At1g16700 (NADH dehydrogenase [ubiquinone] iron-sulfur protein 8-B, mitochondrial), Arabidopsis thaliana

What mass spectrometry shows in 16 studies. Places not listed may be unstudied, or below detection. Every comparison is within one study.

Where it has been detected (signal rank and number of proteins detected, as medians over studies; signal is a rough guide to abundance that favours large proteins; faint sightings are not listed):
- leaf  rank 1400 of 3700 (3 studies, 1300 to 2300)
- whole plant  rank 2800 of 8500 (2 studies, 2000 to 3500)
- seed  rank 2800 of 7800 (1 study)
- leaf epidermis (Arabidopsis thaliana with Fusarium graminearum)  rank 2100 of 3600 (1 study)
- root  rank 3400 of 6200 (4 studies, 1400 to 4500)

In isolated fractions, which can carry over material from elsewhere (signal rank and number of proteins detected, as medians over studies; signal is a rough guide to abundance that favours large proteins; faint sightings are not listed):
- root, plasma membrane  rank 710 of 4800 (1 study)
- seed, polysomes  rank 1200 of 5300 (1 study)

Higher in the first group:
- 150 mM NaCl for 2 days vs untreated, in Col-0 [seedlings of Arabidopsis thaliana Col-0]: 2.2-fold (n=3)

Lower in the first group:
- ciaf1-1 mutant vs wild type Col-0 [leaves of mature rosette of Arabidopsis thaliana]: 2.8-fold (n=2)

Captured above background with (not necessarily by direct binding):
- mRACE pull-down of MTF-labelled mitochondria vs wild-type negative control, root cultures [mRACE affinity purifications from Arabidopsis thaliana root cultures]: 2.1-fold (n=3)
- mRACE pull-down of MTF-labelled mitochondria vs wild-type negative control, seedlings [mRACE affinity purifications from seedlings of Arabidopsis thaliana]: 2.1-fold (n=4)